== At1g66520 (pigment defective 194), Arabidopsis thaliana ==

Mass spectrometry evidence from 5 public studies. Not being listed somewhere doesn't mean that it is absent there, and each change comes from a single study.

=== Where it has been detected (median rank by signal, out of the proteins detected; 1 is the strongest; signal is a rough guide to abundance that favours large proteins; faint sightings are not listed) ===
seedling: #3100 of 6100 (3 studies, 3100 to 4200)

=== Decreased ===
nitrogen starvation vs control with nitrogen [Arabidopsis thaliana Col-0 plants]: 32-fold (n=4)
nitrogen starvation vs control with nitrogen, in atg5 knockout [Arabidopsis thaliana plants]: 21-fold (n=4)
nitrogen starvation vs control with nitrogen, in atg8 nine-gene mutant [Arabidopsis thaliana plants]: 14-fold (n=4)

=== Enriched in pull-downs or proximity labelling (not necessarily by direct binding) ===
AtGRP7 RNA bait pull-down vs empty beads [AtGRP7 RNA-bait pull-downs from nuclear protein extract of Arabidopsis thaliana seedlings vs empty-bead pull-downs from nuclear protein extract of Arabidopsis thaliana seedlings]: 2.9-fold (n=4)